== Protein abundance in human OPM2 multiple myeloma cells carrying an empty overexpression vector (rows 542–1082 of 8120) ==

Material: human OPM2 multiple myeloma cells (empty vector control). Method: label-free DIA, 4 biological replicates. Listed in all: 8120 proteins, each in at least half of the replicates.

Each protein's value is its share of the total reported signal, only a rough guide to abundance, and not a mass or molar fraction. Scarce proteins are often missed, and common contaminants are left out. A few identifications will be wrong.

542. SEPTIN11 | 290 ppm
543. SSR1 | 290 ppm
544. HDAC2 | 290 ppm
545. HNRNPH3 | 290 ppm
546. LUC7L2 | 290 ppm
547. MTPN | 280 ppm
548. BCLAF1 | 280 ppm
549. HADHB | 280 ppm
550. HADHA | 280 ppm
551. ESD | 280 ppm
552. DDOST | 280 ppm
553. PPP1CA | 280 ppm
554. ADAR | 280 ppm
555. TOP2B | 280 ppm
556. PSMD2 | 280 ppm
557. RPS10 | 280 ppm
558. PSPC1 | 280 ppm
559. HLA-DRA | 280 ppm
560. RBM3 | 280 ppm
561. CALU | 280 ppm
562. FARSB | 280 ppm
563. TARDBP | 280 ppm
564. ATP5F1D | 270 ppm
565. PSME3 | 270 ppm
566. ARHGAP45 | 270 ppm
567. GMFG | 270 ppm
568. COPB2 | 270 ppm
569. MRPL12 | 270 ppm
570. OLA1 | 270 ppm
571. SIDT2 | 270 ppm
572. ERP44 | 270 ppm
573. EIF3C | 270 ppm
574. CHCHD2 | 270 ppm
575. EIF1 | 270 ppm
576. UBE2V1 | 270 ppm
577. PSMC4 | 270 ppm
578. CSNK2B | 270 ppm
579. TOP1 | 270 ppm
580. TFRC | 260 ppm
581. PQBP1 | 260 ppm
582. RAB3GAP2 | 260 ppm
583. ACSL4 | 260 ppm
584. MAP4 | 260 ppm
585. PFKM | 260 ppm
586. CPNE3 | 260 ppm
587. ANXA2 | 260 ppm
588. TIMM13 | 260 ppm
589. CDC42 | 260 ppm
590. PDHB | 260 ppm
591. TXNDC17 | 260 ppm
592. CAPRIN1 | 260 ppm
593. PDLIM1 | 260 ppm
594. SCP2 | 260 ppm
595. SAFB | 260 ppm
596. PSMD11 | 260 ppm
597. SARNP | 260 ppm
598. SUMO1 | 250 ppm
599. ATP5MG | 250 ppm
600. OXCT1 | 250 ppm
601. DARS1 | 250 ppm
602. HEXB | 250 ppm
603. AIFM1 | 250 ppm
604. ENSA | 250 ppm
605. CORO7 | 250 ppm
606. GBE1 | 250 ppm
607. GNA13 | 250 ppm
608. LMNB2 | 250 ppm
609. SMARCC1 | 250 ppm
610. SAE1 | 250 ppm
611. SPTAN1 | 250 ppm
612. GLRX3 | 250 ppm
613. DNAJA2 | 250 ppm
614. CHMP4B | 250 ppm
615. RPN1 | 250 ppm
616. SCAMP3 | 250 ppm
617. GMPS | 250 ppm
618. MCM6 | 250 ppm
619. NUDT21 | 250 ppm
620. SEPTIN7 | 250 ppm
621. BLMH | 250 ppm
622. AIMP2 | 250 ppm
623. CLTA | 240 ppm
624. PSMD6 | 240 ppm
625. H1-2 | 240 ppm, seen in 3 of 4
626. SF3A1 | 240 ppm
627. LONP2 | 240 ppm
628. GOT1 | 240 ppm
629. FAM162A | 240 ppm
630. API5 | 240 ppm
631. LCP1 | 240 ppm
632. CAND1 | 240 ppm
633. APOE | 240 ppm
634. SRRT | 240 ppm
635. SF3B1 | 240 ppm
636. HMGA1 | 240 ppm
637. DPYSL2 | 240 ppm
638. FARSA | 240 ppm
639. RPA3 | 240 ppm
640. TAF15 | 240 ppm
641. SSB | 240 ppm
642. KIF5B | 240 ppm
643. CDV3 | 240 ppm
644. VAPA | 240 ppm
645. EIF3A | 240 ppm
646. PSMC6 | 230 ppm
647. LAP3 | 230 ppm
648. BTF3 | 230 ppm
649. AIMP1 | 230 ppm
650. RAB2A | 230 ppm
651. CAPN1 | 230 ppm
652. CSK | 230 ppm
653. EIF4A3 | 230 ppm
654. DRAP1 | 230 ppm
655. GSR | 230 ppm
656. DCPS | 230 ppm
657. RTRAF | 230 ppm
658. VBP1 | 230 ppm
659. COQ8A | 230 ppm
660. UCHL1 | 230 ppm
661. TPT1 | 230 ppm
662. ARHGEF2 | 230 ppm
663. CTPS1 | 230 ppm
664. ATP5PD | 230 ppm
665. EIF4G1 | 230 ppm
666. PFAS | 230 ppm
667. ARPC1A | 230 ppm
668. SMARCD2 | 230 ppm
669. COPZ1 | 230 ppm
670. SEPTIN9 | 220 ppm
671. RCC1 | 220 ppm
672. PLAA | 220 ppm
673. ELOC | 220 ppm
674. ASNS | 220 ppm
675. SNRPC | 220 ppm
676. IQGAP1 | 220 ppm
677. ACOT7 | 220 ppm
678. HK2 | 220 ppm
679. G3BP2 | 220 ppm
680. DEK | 220 ppm
681. PFDN6 | 220 ppm
682. DCTPP1 | 220 ppm
683. PGP | 220 ppm
684. UBE2E1 | 220 ppm
685. PSMA5 | 220 ppm
686. DECR1 | 220 ppm
687. JPT2 | 220 ppm
688. RBM25 | 220 ppm
689. BUB1 | 220 ppm
690. VDAC2 | 220 ppm
691. PAK2 | 220 ppm
692. UBTF | 220 ppm
693. RAVER1 | 220 ppm
694. UFM1 | 220 ppm
695. COX4I1 | 220 ppm
696. LAMP2 | 220 ppm
697. PM20D2 | 220 ppm
698. IRF4 | 220 ppm
699. MAT2A | 220 ppm
700. NSF | 220 ppm
701. GCN1 | 220 ppm
702. HCFC1 | 220 ppm
703. GAR1 | 220 ppm
704. COX5B | 220 ppm
705. LARS1 | 220 ppm
706. PFKL | 220 ppm
707. PSMD13 | 220 ppm
708. STRAP | 220 ppm
709. DNPH1 | 210 ppm
710. SSRP1 | 210 ppm
711. INTS2 | 210 ppm
712. NUP93 | 210 ppm
713. RAB7A | 210 ppm
714. LRRC59 | 210 ppm
715. ETF1 | 210 ppm
716. ARPC2 | 210 ppm
717. YWHAH | 210 ppm
718. SAR1A | 210 ppm
719. GSPT1 | 210 ppm
720. CPNE1 | 210 ppm
721. PFDN5 | 210 ppm
722. UFD1 | 210 ppm
723. NEDD8 | 210 ppm
724. MACROH2A1 | 210 ppm
725. EIF4A2 | 210 ppm
726. PSMB2 | 210 ppm
727. CAPNS1 | 210 ppm
728. ACTL6A | 210 ppm
729. IRF2BPL | 210 ppm
730. DDX1 | 210 ppm
731. MTAP | 210 ppm
732. WDR64 | 210 ppm
733. MYDGF | 210 ppm
734. DNM2 | 210 ppm
735. ERO1A | 210 ppm
736. CMPK1 | 210 ppm
737. PPP1R14B | 210 ppm
738. LMAN1 | 210 ppm
739. ADSS2 | 200 ppm
740. EIF1AX | 200 ppm
741. SF1 | 200 ppm
742. DHX15 | 200 ppm
743. SLC1A5 | 200 ppm
744. LRPPRC | 200 ppm
745. XPNPEP1 | 200 ppm
746. SGTA | 200 ppm
747. EIF3E | 200 ppm
748. CTHRC1 | 200 ppm
749. ZNRD2 | 200 ppm
750. TXNDC12 | 200 ppm
751. ARF4 | 200 ppm
752. VPS26A | 200 ppm
753. CPSF6 | 200 ppm
754. RAP1A | 200 ppm
755. EIF2S2 | 200 ppm
756. CDC37 | 200 ppm
757. ACSS2 | 200 ppm
758. COPA | 200 ppm
759. RAB33B | 200 ppm
760. SMARCB1 | 200 ppm
761. EIF3G | 200 ppm
762. IPO5 | 200 ppm
763. MT-CO2 | 200 ppm
764. PPM1G | 200 ppm
765. AGK | 200 ppm
766. TRA2B | 200 ppm
767. GOLGA2 | 200 ppm
768. CNN2 | 200 ppm
769. SKP1 | 200 ppm
770. PDCD6IP | 200 ppm
771. CELF2 | 200 ppm
772. CTSB | 200 ppm
773. PNN | 200 ppm
774. PSPH | 200 ppm
775. PSMB1 | 200 ppm
776. PCNP | 200 ppm
777. IPO7 | 200 ppm
778. DCTN2 | 200 ppm
779. PPP2R2A | 200 ppm
780. SRSF10 | 200 ppm
781. PPP1CC | 200 ppm
782. RTN4 | 200 ppm
783. LSP1 | 200 ppm
784. GNB1 | 200 ppm
785. LGMN | 190 ppm
786. CDK1 | 190 ppm
787. NPEPPS | 190 ppm
788. CAMK2D | 190 ppm
789. CHD4 | 190 ppm
790. PYCR2 | 190 ppm
791. EHD1 | 190 ppm
792. MTA2 | 190 ppm
793. CTSD | 190 ppm
794. COPB1 | 190 ppm
795. THRAP3 | 190 ppm
796. PPP2CA | 190 ppm
797. EIF3I | 190 ppm
798. SURF4 | 190 ppm
799. TAPBP | 190 ppm
800. PHF5A | 190 ppm
801. ARHGEF1 | 190 ppm
802. SEC13 | 190 ppm
803. TPP1 | 190 ppm
804. ATP5F1E/ATP5F1EP2 | 190 ppm
805. CREBZF | 190 ppm
806. BPTF | 190 ppm
807. MANF | 190 ppm
808. MAGOH | 190 ppm
809. PAWR | 190 ppm
810. ERF | 190 ppm
811. SRSF11 | 190 ppm
812. PPAT | 190 ppm
813. SF3B5 | 190 ppm
814. ALDH18A1 | 190 ppm
815. PSMD7 | 190 ppm
816. PSMA2 | 190 ppm
817. SRSF6 | 190 ppm
818. NSUN2 | 190 ppm
819. SFXN1 | 180 ppm
820. EIF3B | 180 ppm
821. GDI1 | 180 ppm
822. CHORDC1 | 180 ppm
823. PSMD3 | 180 ppm
824. ACAT2 | 180 ppm
825. RAD23B | 180 ppm
826. TKFC | 180 ppm
827. MAPK1 | 180 ppm
828. NDUFA5 | 180 ppm
829. UGP2 | 180 ppm
830. RPA1 | 180 ppm
831. MTHFD2 | 180 ppm
832. TRA2A | 180 ppm
833. FLNA | 180 ppm
834. GSS | 180 ppm
835. ACADM | 180 ppm
836. ACP1 | 180 ppm
837. CAPZA2 | 180 ppm
838. BCAP31 | 180 ppm
839. EIF4E | 180 ppm
840. RPL37A | 180 ppm
841. SUGT1 | 180 ppm
842. RAD21 | 180 ppm
843. TPD52 | 180 ppm
844. ATP5PF | 180 ppm
845. ARHGAP30 | 180 ppm
846. MYG1 | 180 ppm
847. SOD2 | 180 ppm
848. ANKZF1 | 180 ppm
849. GNAI2 | 180 ppm
850. CCAR2 | 180 ppm
851. PSMB4 | 180 ppm
852. PABPN1 | 180 ppm
853. HNRNPLL | 180 ppm
854. GGA2 | 180 ppm
855. CSNK2A2 | 180 ppm
856. USP7 | 180 ppm
857. CASP6 | 180 ppm
858. LONP1 | 180 ppm
859. LSM2 | 170 ppm
860. HMGN5 | 170 ppm
861. PRKAR1A | 170 ppm
862. ATXN2L | 170 ppm
863. DR1 | 170 ppm
864. PAFAH1B1 | 170 ppm
865. DCXR | 170 ppm
866. LARP1 | 170 ppm
867. GBF1 | 170 ppm
868. AP2S1 | 170 ppm
869. CAD | 170 ppm
870. DSTN | 170 ppm
871. PSMD8 | 170 ppm
872. STK4 | 170 ppm
873. ARPC5L | 170 ppm
874. NUMA1 | 170 ppm
875. ZYX | 170 ppm
876. PRPF8 | 170 ppm
877. TPD52L2 | 170 ppm
878. TXNRD1 | 170 ppm
879. NSFL1C | 170 ppm
880. TBCB | 170 ppm
881. UBE2L3 | 170 ppm
882. RO60 | 170 ppm
883. UBQLN1 | 170 ppm
884. PGK2 | 170 ppm
885. RSL1D1 | 170 ppm
886. MSTO1 | 170 ppm
887. DNAJC1 | 170 ppm
888. GLOD4 | 170 ppm
889. NSD2 | 170 ppm
890. CLNS1A | 170 ppm
891. GRWD1 | 170 ppm
892. RANBP2 | 170 ppm
893. STRBP | 170 ppm
894. USP10 | 170 ppm
895. DPY30 | 170 ppm
896. CD59 | 170 ppm
897. PDCD6 | 170 ppm
898. PSMB9 | 170 ppm
899. SEC31A | 170 ppm
900. LSM8 | 170 ppm
901. ARCN1 | 170 ppm
902. EIF3K | 170 ppm
903. ATP5MF | 170 ppm
904. TMED4 | 170 ppm
905. PPP1R12A | 170 ppm
906. DBNL | 170 ppm
907. AP2B1 | 170 ppm
908. PAK1 | 170 ppm
909. NHP2 | 160 ppm
910. COPG1 | 160 ppm
911. UPF1 | 160 ppm
912. HP1BP3 | 160 ppm
913. GET3 | 160 ppm
914. RBM4 | 160 ppm
915. VPS4B | 160 ppm
916. EIF5B | 160 ppm
917. LBR | 160 ppm
918. ANXA7 | 160 ppm
919. SF3B6 | 160 ppm
920. RPGRIP1L | 160 ppm
921. ABRACL | 160 ppm
922. FUBP3 | 160 ppm
923. ADH5 | 160 ppm
924. RARS1 | 160 ppm
925. TTLL12 | 160 ppm
926. DDX39B | 160 ppm
927. PGM2 | 160 ppm
928. MVP | 160 ppm
929. DLST | 160 ppm
930. CARM1 | 160 ppm
931. AMOT | 160 ppm
932. PAFAH1B2 | 160 ppm
933. SF3B4 | 160 ppm
934. IDH3A | 160 ppm
935. CKAP4 | 160 ppm
936. PRPSAP2 | 160 ppm
937. TCERG1 | 160 ppm
938. DDX23 | 160 ppm
939. ETFB | 160 ppm
940. NIT2 | 160 ppm
941. PSMA3 | 160 ppm
942. SNX18 | 160 ppm
943. SON | 160 ppm
944. TMT1A | 160 ppm
945. SMC1A | 160 ppm
946. CCDC124 | 160 ppm
947. RAB6A | 160 ppm
948. UBE2K | 160 ppm
949. VCPIP1 | 160 ppm
950. METAP1 | 160 ppm
951. GCDH | 160 ppm
952. KPNA2 | 160 ppm
953. CYC1 | 160 ppm
954. GTSF1 | 160 ppm
955. NANS | 160 ppm
956. CTSC | 160 ppm
957. VPS35 | 160 ppm
958. DNAJB1 | 150 ppm
959. SSR4 | 150 ppm
960. PPIH | 150 ppm
961. IDH1 | 150 ppm
962. SNRNP40 | 150 ppm
963. CLTB | 150 ppm
964. QPRT | 150 ppm
965. NCAM1 | 150 ppm
966. COX6B1 | 150 ppm
967. LRRFIP2 | 150 ppm
968. ATP1A1 | 150 ppm
969. CYB5R3 | 150 ppm
970. TMED10 | 150 ppm
971. PSMB8 | 150 ppm
972. PPP1R2 | 150 ppm
973. LYN | 150 ppm
974. IGF2R | 150 ppm
975. CREG1 | 150 ppm
976. EEF1A2 | 150 ppm
977. GTPBP1 | 150 ppm
978. ATP6V1G1 | 150 ppm
979. PDXK | 150 ppm
980. TNPO1 | 150 ppm
981. NUCKS1 | 150 ppm
982. ITPA | 150 ppm
983. IARS2 | 150 ppm
984. AP2M1 | 150 ppm
985. SH3BGRL3 | 150 ppm
986. SPCS3 | 150 ppm
987. ALYREF | 150 ppm
988. CD48 | 150 ppm
989. EDF1 | 150 ppm
990. EMG1 | 150 ppm
991. RCSD1 | 150 ppm
992. PPIL1 | 150 ppm
993. PLEC | 150 ppm
994. ABCF1 | 150 ppm
995. PIP4K2A | 150 ppm
996. TRMT112 | 150 ppm
997. SF3A3 | 150 ppm
998. EMD | 150 ppm
999. TACC1 | 150 ppm
1000. KCNAB2 | 150 ppm
1001. MON1A | 150 ppm
1002. RPN2 | 150 ppm
1003. CHMP2A | 150 ppm
1004. CIAPIN1 | 150 ppm
1005. TIPRL | 150 ppm
1006. DHX33 | 150 ppm
1007. VRK1 | 150 ppm
1008. FMNL1 | 150 ppm
1009. GATD3 | 150 ppm
1010. ASCC3 | 150 ppm
1011. ZFAND5 | 150 ppm
1012. RPA2 | 150 ppm
1013. UBA3 | 150 ppm
1014. PSMB10 | 150 ppm
1015. PREP | 150 ppm
1016. SCARB2 | 150 ppm
1017. GRPEL1 | 140 ppm
1018. UBE2L6 | 140 ppm
1019. DDX21 | 140 ppm
1020. PDHA1 | 140 ppm
1021. ZNF207 | 140 ppm
1022. LTA4H | 140 ppm
1023. PPIE | 140 ppm
1024. SUCLG1 | 140 ppm
1025. EIF3L | 140 ppm
1026. IGF2BP3 | 140 ppm
1027. DKC1 | 140 ppm
1028. SEC23B | 140 ppm
1029. RBM17 | 140 ppm
1030. COMT | 140 ppm
1031. GTF2I | 140 ppm
1032. NUP107 | 140 ppm
1033. EMC3 | 140 ppm
1034. DYNLRB1 | 140 ppm
1035. ITGB3BP | 140 ppm
1036. DNAJC8 | 140 ppm
1037. QARS1 | 140 ppm
1038. CSNK2A1 | 140 ppm
1039. BAX | 140 ppm
1040. CDC5L | 140 ppm
1041. PTPN6 | 140 ppm
1042. NNT | 140 ppm
1043. BSG | 140 ppm
1044. UBAP2L | 140 ppm
1045. CREB1 | 140 ppm
1046. PIN1 | 140 ppm
1047. BLVRB | 140 ppm
1048. ATP6V1E1 | 140 ppm
1049. PFDN1 | 140 ppm
1050. LMAN2 | 140 ppm
1051. USO1 | 140 ppm
1052. MAT2B | 140 ppm
1053. EIF3D | 140 ppm
1054. TMOD3 | 140 ppm
1055. PSMD10 | 140 ppm
1056. ATP2A2 | 140 ppm
1057. PRPS2 | 140 ppm
1058. MRTO4 | 140 ppm
1059. LACTB2 | 140 ppm
1060. NAA15 | 140 ppm
1061. GTF3C1 | 140 ppm
1062. LRRFIP1 | 140 ppm
1063. IMPDH1 | 140 ppm
1064. GFPT1 | 140 ppm
1065. DYNLL1 | 140 ppm
1066. IMMT | 140 ppm
1067. PTPN7 | 140 ppm
1068. CBFB | 140 ppm
1069. ETFA | 140 ppm
1070. ABHD14B | 140 ppm
1071. RPRD1B | 140 ppm
1072. FLYWCH2 | 140 ppm
1073. DNM1L | 130 ppm
1074. CLPTM1L | 130 ppm
1075. DNAJA1 | 130 ppm
1076. EDC4 | 130 ppm
1077. MYH10 | 130 ppm
1078. CPSF7 | 130 ppm
1079. DLAT | 130 ppm
1080. XPO1 | 130 ppm
1081. RRM2 | 130 ppm
1082. ARHGAP1 | 130 ppm